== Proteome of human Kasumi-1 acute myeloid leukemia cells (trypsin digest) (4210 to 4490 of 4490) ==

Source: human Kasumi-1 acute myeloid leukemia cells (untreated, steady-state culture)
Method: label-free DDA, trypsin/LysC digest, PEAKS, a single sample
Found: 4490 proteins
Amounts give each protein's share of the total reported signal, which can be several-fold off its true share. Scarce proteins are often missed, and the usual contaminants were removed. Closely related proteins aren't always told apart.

PCNX3, Pecanex-like protein 3 — 2 ppm
N4BP1, NEDD4-binding protein 1 — 2 ppm
NPC1, NPC intracellular cholesterol transporter 1 — 2 ppm
UBE2A, Ubiquitin-conjugating enzyme E2 A — 2 ppm
ZBTB17, Zinc finger and BTB domain-containing protein 17 — 2 ppm
SIVA1, Apoptosis regulatory protein Siva — 2 ppm
SOD2, Superoxide dismutase [Mn], mitochondrial — 2 ppm
NCKAP1, Nck-associated protein 1 — 2 ppm
CDC7, Cell division cycle 7-related protein kinase — 2 ppm
ACAD8, Isobutyryl-CoA dehydrogenase, mitochondrial — 2 ppm
SNX2, Sorting nexin-2 — 2 ppm
SNIP1, Smad nuclear-interacting protein 1 — 2 ppm
TAF5, Transcription initiation factor TFIID subunit 5 — 2 ppm
FLAD1, FAD synthase — 2 ppm
PHF19, PHD finger protein 19 — 2 ppm
NUP188, Nucleoporin NUP188 — 2 ppm
NMNAT1, Nicotinamide/nicotinic acid mononucleotide adenylyltransferase 1 — 2 ppm
TIMM8A, Mitochondrial import inner membrane translocase subunit Tim8 A — 2 ppm
LRRK1, Leucine-rich repeat serine/threonine-protein kinase 1 — 2 ppm
AP5Z1, AP-5 complex subunit zeta-1 — 2 ppm
CCNH, Cyclin-H — 2 ppm
FLT3, Receptor-type tyrosine-protein kinase FLT3 — 2 ppm
DIAPH2, Protein diaphanous homolog 2 — 1.9 ppm
ZNF592, Zinc finger protein 592 — 1.9 ppm
CCDC57, Coiled-coil domain-containing protein 57 — 1.9 ppm
ZNF574, Zinc finger protein 574 — 1.9 ppm
CLSPN, Claspin — 1.9 ppm
MED25, Mediator of RNA polymerase II transcription subunit 25 — 1.9 ppm
NCOA6, Nuclear receptor coactivator 6 — 1.9 ppm
EPG5, Ectopic P granules protein 5 homolog — 1.9 ppm
KATNB1, Katanin p80 WD40 repeat-containing subunit B1 — 1.9 ppm
NCBP2AS2, Protein NCBP2AS2 — 1.9 ppm
MRPS10, Small ribosomal subunit protein uS10m — 1.9 ppm
SUPT7L, STAGA complex 65 subunit gamma — 1.9 ppm
VPS13D, Intermembrane lipid transfer protein VPS13D — 1.9 ppm
ABL1, Tyrosine-protein kinase ABL1 — 1.9 ppm
MTG2, Mitochondrial ribosome-associated GTPase 2 — 1.9 ppm
MIA3, Transport and Golgi organization protein 1 homolog — 1.9 ppm
ACOT1, Acyl-coenzyme A thioesterase 1 — 1.9 ppm
ZCCHC7, Zinc finger CCHC domain-containing protein 7 — 1.9 ppm
TFDP1, Transcription factor Dp-1 — 1.9 ppm
PPFIBP1, Liprin-beta-1 — 1.9 ppm
NQO2, Ribosyldihydronicotinamide dehydrogenase [quinone] — 1.8 ppm
MTG1, Mitochondrial ribosome-associated GTPase 1 — 1.8 ppm
DNMT3A, DNA (cytosine-5)-methyltransferase 3A — 1.8 ppm
MLLT6, Protein AF-17 — 1.8 ppm
TCP11L1, T-complex protein 11-like protein 1 — 1.8 ppm
GDAP1, Ganglioside-induced differentiation-associated protein 1 — 1.8 ppm
PHLPP1, PH domain leucine-rich repeat-containing protein phosphatase 1 — 1.8 ppm
DCUN1D4, DCN1-like protein 4 — 1.8 ppm
SIGIRR, Single Ig IL-1-related receptor — 1.8 ppm
MIPEP, Mitochondrial intermediate peptidase — 1.8 ppm
VPS45, Vacuolar protein sorting-associated protein 45 — 1.8 ppm
TCEANC2, Transcription elongation factor A N-terminal and central domain-containing protein 2 — 1.8 ppm
YIPF3, Protein YIPF3 — 1.8 ppm
TMLHE, Trimethyllysine dioxygenase, mitochondrial — 1.8 ppm
PRR11, Proline-rich protein 11 — 1.8 ppm
PRPF18, Pre-mRNA-splicing factor 18 — 1.8 ppm
CENPH, Centromere protein H — 1.8 ppm
NVL, Nuclear valosin-containing protein-like — 1.8 ppm
MON1B, Vacuolar fusion protein MON1 homolog B — 1.8 ppm
RHOT2, Mitochondrial Rho GTPase 2 — 1.8 ppm
ACTL6A, Actin-like protein 6A — 1.8 ppm
PHKG2, Phosphorylase b kinase gamma catalytic chain, liver/testis isoform — 1.8 ppm
AKT1S1, Proline-rich AKT1 substrate 1 — 1.8 ppm
PRKACA, cAMP-dependent protein kinase catalytic subunit alpha — 1.8 ppm
AHDC1, Transcription factor Gibbin — 1.8 ppm
ELL, RNA polymerase II elongation factor ELL — 1.8 ppm
NSUN6, tRNA (cytosine(72)-C(5))-methyltransferase NSUN6 — 1.8 ppm
APTX, Aprataxin — 1.8 ppm
JUP, Junction plakoglobin — 1.8 ppm
MMGT1, ER membrane protein complex subunit 5 — 1.7 ppm
TCAF1, TRPM8 channel-associated factor 1 — 1.7 ppm
SRGAP2, SLIT-ROBO Rho GTPase-activating protein 2 — 1.7 ppm
WASH3P, Putative WAS protein family homolog 3 — 1.7 ppm
FAM111A, Serine protease FAM111A — 1.7 ppm
FYB1, FYN-binding protein 1 — 1.7 ppm
GPATCH1, G patch domain-containing protein 1 — 1.7 ppm
RIC8A, Chaperone Ric-8A — 1.7 ppm
KLC4, Kinesin light chain 4 — 1.7 ppm
ADPGK, ADP-dependent glucokinase — 1.7 ppm
ZFAND5, AN1-type zinc finger protein 5 — 1.7 ppm
RNF130, E3 ubiquitin-protein ligase RNF130 — 1.7 ppm
USP46, Ubiquitin carboxyl-terminal hydrolase 46 — 1.7 ppm
KCTD12, BTB/POZ domain-containing protein KCTD12 — 1.7 ppm
TRAPPC1, Trafficking protein particle complex subunit 1 — 1.7 ppm
PROSER2, Proline and serine-rich protein 2 — 1.7 ppm
SETD1B, Histone-lysine N-methyltransferase SETD1B — 1.7 ppm
RNF168, E3 ubiquitin-protein ligase RNF168 — 1.7 ppm
SMC6, Structural maintenance of chromosomes protein 6 — 1.7 ppm
C9orf78, Splicing factor C9orf78 — 1.7 ppm
RNASEL, 2-5A-dependent ribonuclease — 1.7 ppm
ERCC8, DNA excision repair protein ERCC-8 — 1.7 ppm
KDM5A, Lysine-specific demethylase 5A — 1.7 ppm
ALG5, Dolichyl-phosphate beta-glucosyltransferase — 1.7 ppm
ORC1, Origin recognition complex subunit 1 — 1.7 ppm
TRIM32, E3 ubiquitin-protein ligase TRIM32 — 1.7 ppm
ATF6, Cyclic AMP-dependent transcription factor ATF-6 alpha — 1.7 ppm
VPS37B, Vacuolar protein sorting-associated protein 37B — 1.7 ppm
COMMD7, COMM domain-containing protein 7 — 1.7 ppm
AGFG1, Arf-GAP domain and FG repeat-containing protein 1 — 1.7 ppm
ZNF579, Zinc finger protein 579 — 1.7 ppm
FLNB, Filamin-B — 1.7 ppm
NFKB2, Nuclear factor NF-kappa-B p100 subunit — 1.7 ppm
IST1, IST1 homolog — 1.6 ppm
USP3, Ubiquitin carboxyl-terminal hydrolase 3 — 1.6 ppm
GMFB, Glia maturation factor beta — 1.6 ppm
TRAPPC4, Trafficking protein particle complex subunit 4 — 1.6 ppm
FZD7, Frizzled-7 — 1.6 ppm
LPGAT1, Acyl-CoA:lysophosphatidylglycerol acyltransferase 1 — 1.6 ppm
MTRR, Methionine synthase reductase — 1.6 ppm
GCC1, GRIP and coiled-coil domain-containing protein 1 — 1.6 ppm
ESCO1, N-acetyltransferase ESCO1 — 1.6 ppm
CTBS, Di-N-acetylchitobiase — 1.6 ppm
WDR45, WD repeat domain phosphoinositide-interacting protein 4 — 1.6 ppm
POGK, Pogo transposable element with KRAB domain — 1.6 ppm
NXF3, Nuclear RNA export factor 3 — 1.6 ppm
RABGAP1L, Rab GTPase-activating protein 1-like — 1.6 ppm
MAGED1, Melanoma-associated antigen D1 — 1.6 ppm
ENTPD1, Ectonucleoside triphosphate diphosphohydrolase 1 — 1.6 ppm
POLK, DNA polymerase kappa — 1.6 ppm
RABGEF1, Rab5 GDP/GTP exchange factor — 1.6 ppm
TAF9B, Transcription initiation factor TFIID subunit 9B — 1.6 ppm
EML3, Echinoderm microtubule-associated protein-like 3 — 1.6 ppm
TMEM126A, Transmembrane protein 126A — 1.6 ppm
UNC119, Protein unc-119 homolog A — 1.6 ppm
PRKAR2B, cAMP-dependent protein kinase type II-beta regulatory subunit — 1.6 ppm
SKA2, Spindle and kinetochore-associated protein 2 — 1.6 ppm
ZNF800, Zinc finger protein 800 — 1.6 ppm
TTI1, TELO2-interacting protein 1 homolog — 1.6 ppm
TEPSIN, AP-4 complex accessory subunit Tepsin — 1.6 ppm
CUSTOS, Protein CUSTOS — 1.6 ppm
PABIR1, PPP2R1A-PPP2R2A-interacting phosphatase regulator 1 — 1.6 ppm
MIS18A, Protein Mis18-alpha — 1.6 ppm
IFT81, Intraflagellar transport protein 81 homolog — 1.5 ppm
SPICE1, Spindle and centriole-associated protein 1 — 1.5 ppm
RINT1, RAD50-interacting protein 1 — 1.5 ppm
MCAM, Cell surface glycoprotein MUC18 — 1.5 ppm
PEDS1, Plasmanylethanolamine desaturase 1 — 1.5 ppm
GOLT1B, Vesicle transport protein GOT1B — 1.5 ppm
PYGO2, Pygopus homolog 2 — 1.5 ppm
ALKBH3, Alpha-ketoglutarate-dependent dioxygenase alkB homolog 3 — 1.5 ppm
RUSF1, RUS family member 1 — 1.5 ppm
MGAT5, Alpha-1,6-mannosylglycoprotein 6-beta-N-acetylglucosaminyltransferase A — 1.5 ppm
SLC12A2, Solute carrier family 12 member 2 — 1.5 ppm
SH3PXD2B, SH3 and PX domain-containing protein 2B — 1.5 ppm
ENO2, Gamma-enolase — 1.5 ppm
KAT6B, Histone acetyltransferase KAT6B — 1.5 ppm
ZFAND2B, AN1-type zinc finger protein 2B — 1.5 ppm
NECAP1, Adaptin ear-binding coat-associated protein 1 — 1.5 ppm
NEK1, Serine/threonine-protein kinase Nek1 — 1.5 ppm
RFWD3, E3 ubiquitin-protein ligase RFWD3 — 1.5 ppm
FBXO6, F-box only protein 6 — 1.5 ppm
MAZ, Myc-associated zinc finger protein — 1.5 ppm
SPAG5, Sperm-associated antigen 5 — 1.5 ppm
CDK19, Cyclin-dependent kinase 19 — 1.4 ppm
NCAPH2, Condensin-2 complex subunit H2 — 1.4 ppm
DEGS1, Sphingolipid delta(4)-desaturase DES1 — 1.4 ppm
SACS, Sacsin — 1.4 ppm
ZNF318, Zinc finger protein 318 — 1.4 ppm
TRPM2, Transient receptor potential cation channel subfamily M member 2 — 1.4 ppm
HAX1, HCLS1-associated protein X-1 — 1.4 ppm
EXOC6, Exocyst complex component 6 — 1.4 ppm
BUB1, Mitotic checkpoint serine/threonine-protein kinase BUB1 — 1.4 ppm
BLTP3B, Bridge-like lipid transfer protein family member 3B — 1.4 ppm
TASOR2, Protein TASOR 2 — 1.4 ppm
POLD3, DNA polymerase delta subunit 3 — 1.4 ppm
SMAD2, Mothers against decapentaplegic homolog 2 — 1.4 ppm
INO80B, INO80 complex subunit B — 1.4 ppm
DNM1, Dynamin-1 — 1.4 ppm
ADAM9, Disintegrin and metalloproteinase domain-containing protein 9 — 1.4 ppm
TM7SF3, Transmembrane 7 superfamily member 3 — 1.4 ppm
USP16, Ubiquitin carboxyl-terminal hydrolase 16 — 1.4 ppm
SUGCT, Succinyl-CoA:glutarate CoA-transferase — 1.4 ppm
NRBF2, Nuclear receptor-binding factor 2 — 1.4 ppm
FMR1, Fragile X messenger ribonucleoprotein 1 — 1.4 ppm
UBOX5, RING finger protein 37 — 1.4 ppm
TUSC2, Tumor suppressor candidate 2 — 1.4 ppm
BCOR, BCL-6 corepressor — 1.4 ppm
TRPT1, tRNA 2'-phosphotransferase 1 — 1.3 ppm
WDR91, WD repeat-containing protein 91 — 1.3 ppm
WDTC1, WD and tetratricopeptide repeats protein 1 — 1.3 ppm
ZWILCH, Protein zwilch homolog — 1.3 ppm
RNF10, E3 ubiquitin-protein ligase RNF10 — 1.3 ppm
SHANK3, SH3 and multiple ankyrin repeat domains protein 3 — 1.3 ppm
HSD17B7, 3-keto-steroid reductase/17-beta-hydroxysteroid dehydrogenase 7 — 1.3 ppm
STK33, Serine/threonine-protein kinase 33 — 1.3 ppm
S100PBP, S100P-binding protein — 1.3 ppm
WDR37, WD repeat-containing protein 37 — 1.3 ppm
DUSP11, RNA/RNP complex-1-interacting phosphatase — 1.3 ppm
ITPK1, Inositol-tetrakisphosphate 1-kinase — 1.3 ppm
MDFIC, MyoD family inhibitor domain-containing protein — 1.3 ppm
POLR3G, DNA-directed RNA polymerase III subunit RPC7 — 1.3 ppm
CWF19L2, CWF19-like protein 2 — 1.3 ppm
MVK, Mevalonate kinase — 1.3 ppm
MPZL1, Myelin protein zero-like protein 1 — 1.3 ppm
CGREF1, Cell growth regulator with EF hand domain protein 1 — 1.3 ppm
PIGG, GPI ethanolamine phosphate transferase 2, catalytic subunit — 1.3 ppm
MARK2, Serine/threonine-protein kinase MARK2 — 1.3 ppm
ANKRD54, Ankyrin repeat domain-containing protein 54 — 1.3 ppm
PGM2L1, Glucose 1,6-bisphosphate synthase — 1.3 ppm
NHERF2, Na(+)/H(+) exchange regulatory cofactor NHE-RF2 — 1.3 ppm
PLEKHO2, Pleckstrin homology domain-containing family O member 2 — 1.3 ppm
PUS10, tRNA pseudouridine synthase Pus10 — 1.3 ppm
ALS2, Alsin — 1.3 ppm
NPAT, Protein NPAT — 1.3 ppm
ARFIP2, Arfaptin-2 — 1.3 ppm
NAF1, H/ACA ribonucleoprotein complex non-core subunit NAF1 — 1.2 ppm
SIRT7, NAD-dependent protein deacetylase sirtuin-7 — 1.2 ppm
ZFX, Zinc finger X-chromosomal protein — 1.2 ppm
TOR2A, Torsin-2A — 1.2 ppm
XIAP, E3 ubiquitin-protein ligase XIAP — 1.2 ppm
SH3PXD2A, SH3 and PX domain-containing protein 2A — 1.2 ppm
PTRH1, Peptidyl-tRNA hydrolase — 1.2 ppm
QRSL1, Glutamyl-tRNA(Gln) amidotransferase subunit A, mitochondrial — 1.2 ppm
SLC35F2, Solute carrier family 35 member F2 — 1.2 ppm
ARL2, ADP-ribosylation factor-like protein 2 — 1.2 ppm
CRAT, Carnitine O-acetyltransferase — 1.2 ppm
LIAT1, Protein LIAT1 — 1.2 ppm
STARD8, StAR-related lipid transfer protein 8 — 1.2 ppm
TNFRSF10B, Tumor necrosis factor receptor superfamily member 10B — 1.2 ppm
EDEM2, ER degradation-enhancing alpha-mannosidase-like protein 2 — 1.2 ppm
COG6, Conserved oligomeric Golgi complex subunit 6 — 1.2 ppm
MACIR, Macrophage immunometabolism regulator — 1.2 ppm
MCRS1, Microspherule protein 1 — 1.2 ppm
RTEL1, Regulator of telomere elongation helicase 1 — 1.2 ppm
AASDH, Beta-alanine-activating enzyme — 1.2 ppm
GRAMD4, GRAM domain-containing protein 4 — 1.2 ppm
TRMT61A, tRNA (adenine(58)-N(1))-methyltransferase catalytic subunit TRMT61A — 1.2 ppm
RGS12, Regulator of G-protein signaling 12 — 1.2 ppm
MRTFB, Myocardin-related transcription factor B — 1.1 ppm
ZNF507, Zinc finger protein 507 — 1.1 ppm
R3HCC1, R3H and coiled-coil domain-containing protein 1 — 1.1 ppm
APC, Adenomatous polyposis coli protein — 1.1 ppm
TTC19, Tetratricopeptide repeat protein 19, mitochondrial — 1.1 ppm
GLS, Glutaminase kidney isoform, mitochondrial — 1.1 ppm
E2F6, Transcription factor E2F6 — 1.1 ppm
RPL26, Large ribosomal subunit protein uL24 — 1.1 ppm
HPS6, BLOC-2 complex member HPS6 — 1.1 ppm
C12orf57, Protein C10 — 1.1 ppm
ABHD6, Monoacylglycerol lipase ABHD6 — 1.1 ppm
MINDY3, Ubiquitin carboxyl-terminal hydrolase MINDY-3 — 1.1 ppm
WDR24, GATOR2 complex protein WDR24 — 1.1 ppm
FAM32A, Protein FAM32A — 1.1 ppm
AP5S1, AP-5 complex subunit sigma-1 — 1 ppm
ATP5IF1, ATPase inhibitor, mitochondrial — 1 ppm
ZNF292, Zinc finger protein 292 — 1 ppm
SREBF2, Sterol regulatory element-binding protein 2 — 1 ppm
TRIM38, E3 ubiquitin-protein ligase TRIM38 — 1 ppm
ICAM5, Intercellular adhesion molecule 5 — 1 ppm
BUB1B, Mitotic checkpoint serine/threonine-protein kinase BUB1 beta — 1 ppm
GRAMD1A, Protein Aster-A — 0.99 ppm
CPS1, Carbamoyl-phosphate synthase [ammonia], mitochondrial — 0.99 ppm
UPRT, Uracil phosphoribosyltransferase homolog — 0.97 ppm
PKN2, Serine/threonine-protein kinase N2 — 0.97 ppm
SRXN1, Sulfiredoxin-1 — 0.97 ppm
PDE3B, cGMP-inhibited 3',5'-cyclic phosphodiesterase 3B — 0.94 ppm
CASP8AP2, CASP8-associated protein 2 — 0.94 ppm
CEP152, Centrosomal protein of 152 kDa — 0.92 ppm
KYAT1, Kynurenine--oxoglutarate transaminase 1 — 0.92 ppm
DCUN1D1, DCN1-like protein 1 — 0.91 ppm
BAHCC1, BAH and coiled-coil domain-containing protein 1 — 0.9 ppm
NISCH, Nischarin — 0.89 ppm
SRP54, Signal recognition particle subunit SRP54 — 0.89 ppm
TRIM33, E3 ubiquitin-protein ligase TRIM33 — 0.86 ppm
CHD9, Chromodomain-helicase-DNA-binding protein 9 — 0.86 ppm
HSPBP1, Hsp70-binding protein 1 — 0.85 ppm
DGKA, Diacylglycerol kinase alpha — 0.84 ppm
CCP110, Centriolar coiled-coil protein of 110 kDa — 0.81 ppm
SLC12A6, Solute carrier family 12 member 6 — 0.76 ppm
TOLLIP, Toll-interacting protein — 0.76 ppm
KANSL2, KAT8 regulatory NSL complex subunit 2 — 0.72 ppm
EPN1, Epsin-1 — 0.7 ppm
RPS6KB2, Ribosomal protein S6 kinase beta-2 — 0.66 ppm
C2CD3, C2 domain-containing protein 3 — 0.59 ppm
ZBTB2, Zinc finger and BTB domain-containing protein 2 — 0.57 ppm
LENG8, Leukocyte receptor cluster member 8 — 0.38 ppm
MLKL, Mixed lineage kinase domain-like protein — 0.36 ppm
CARMIL2, Capping protein, Arp2/3 and myosin-I linker protein 2 — 0.33 ppm
GSTM2, Glutathione S-transferase Mu 2 — 0.22 ppm
MTFR1L, Mitochondrial fission regulator 1-like — 0.099 ppm